## Cytochrome P450 (OSJNBa0073A21.8-1), Oryza sativa

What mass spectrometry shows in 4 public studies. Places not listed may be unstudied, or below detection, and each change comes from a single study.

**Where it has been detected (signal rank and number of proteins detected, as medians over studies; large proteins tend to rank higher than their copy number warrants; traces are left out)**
* leaf  no. 2200 of 7800 (3 studies, 2000 to 3800)
* seed  no. 2600 of 6000 (1 study)
* seedling  no. 2500 of 4200 (1 study)